## Proximity partners of the MAF long isoform (N-terminal BioID2) in human MCF7 breast cancer cells

MAF is a bZIP transcription factor that, when amplified in oestrogen receptor-positive breast cancer, is associated with metastasis. In this experiment the long MAF isoform carried myc-tagged BioID2 at its N-terminus, so that proteins near it in living MCF7 cells became biotinylated once biotin was added. These proteins were purified on streptavidin and compared with those labelled by BioID2 alone.

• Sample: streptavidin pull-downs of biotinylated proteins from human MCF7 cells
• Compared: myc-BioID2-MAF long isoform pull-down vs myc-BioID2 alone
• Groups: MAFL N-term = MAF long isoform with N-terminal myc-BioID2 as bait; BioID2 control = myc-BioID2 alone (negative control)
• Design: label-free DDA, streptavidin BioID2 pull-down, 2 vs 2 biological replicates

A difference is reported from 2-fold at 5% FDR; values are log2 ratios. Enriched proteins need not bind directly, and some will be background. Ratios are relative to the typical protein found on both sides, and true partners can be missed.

Of 1522 proteins tested, 22 were enriched.

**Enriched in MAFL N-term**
{"symbol": "MAF", "log2 ratio": "+9.8", "replicates agreeing": "2/2"}
{"symbol": "ZNF217", "log2 ratio": "+7.1", "replicates agreeing": "2/2"}
{"symbol": "NCOR2", "log2 ratio": "+6.4", "replicates agreeing": "2/2"}
{"symbol": "TAOK1", "log2 ratio": "+6.3", "replicates agreeing": "2/2"}
{"symbol": "EP400", "log2 ratio": "+6.2", "replicates agreeing": "2/2"}
{"symbol": "NCOA3", "log2 ratio": "+5.0", "replicates agreeing": "2/2"}
{"symbol": "TRIM33", "log2 ratio": "+4.8", "replicates agreeing": "2/2"}
{"symbol": "TTF1", "log2 ratio": "+4.7", "replicates agreeing": "2/2"}
{"symbol": "RREB1", "log2 ratio": "+4.7", "replicates agreeing": "2/2"}
{"symbol": "TRPS1", "log2 ratio": "+4.4", "replicates agreeing": "2/2"}
{"symbol": "SMCHD1", "log2 ratio": "+4.4", "replicates agreeing": "2/2"}
{"symbol": "RCOR1", "log2 ratio": "+4.1", "replicates agreeing": "2/2"}
{"symbol": "KDM1A", "log2 ratio": "+4.1", "replicates agreeing": "2/2"}
{"symbol": "ZHX2", "log2 ratio": "+3.6", "replicates agreeing": "2/2"}
{"symbol": "SUGP2", "log2 ratio": "+3.4", "replicates agreeing": "2/2"}
{"symbol": "OGT", "log2 ratio": "+3.4", "replicates agreeing": "2/2"}
{"symbol": "NFRKB", "log2 ratio": "+3.4", "replicates agreeing": "2/2"}
{"symbol": "TCF20", "log2 ratio": "+3.2", "replicates agreeing": "2/2"}
{"symbol": "WIZ", "log2 ratio": "+3.2", "replicates agreeing": "2/2"}
{"symbol": "ZNF687", "log2 ratio": "+2.7", "replicates agreeing": "2/2"}
{"symbol": "CDK9", "log2 ratio": "+2.6", "replicates agreeing": "2/2"}
{"symbol": "CHD8", "log2 ratio": "+2.2", "replicates agreeing": "2/2"}

Corepressor machinery (NCOR2, KDM1A, RCOR1, ZNF217) and transcriptional regulators such as NCOA3, TRPS1 and RREB1 are prominent. The elongation kinase CDK9, the remodeller CHD8 and the INO80 subunit NFRKB also appear. Labelling reflects proximity to an overexpressed fusion protein rather than proven direct binding.